# Drosophila melanogaster Amy-p Alpha-amylase A [P08144]

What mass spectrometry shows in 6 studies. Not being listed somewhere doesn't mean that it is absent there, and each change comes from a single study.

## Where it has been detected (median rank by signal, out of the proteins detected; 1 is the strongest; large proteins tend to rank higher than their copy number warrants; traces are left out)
- midgut | #110 of 1400 (2 studies, 100 to 120)
- whole body | #580 of 4300 (2 studies, 490 to 660)

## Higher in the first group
- salm knockdown vs wild type — indirect flight muscles of adult Drosophila melanogaster — 3.4x (n=2)
- heterozygous atg2 mutation vs mtDNA mutator alone — whole third instar Drosophila melanogaster larvae — 2.6x (n=4)
- heterozygous dilp1 mutation vs mtDNA mutator alone — whole third instar Drosophila melanogaster larvae — 4.3x (n=4)
- heterozygous tim14 mutation vs mtDNA mutator alone — whole third instar Drosophila melanogaster larvae — 4.2x (n=4)

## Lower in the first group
- germ-free vs conventionally reared — whole Drosophila melanogaster flies — 2x (n=3)

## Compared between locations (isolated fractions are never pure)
- jump muscle vs flight muscle — Drosophila melanogaster — 1.6x lower (n=2)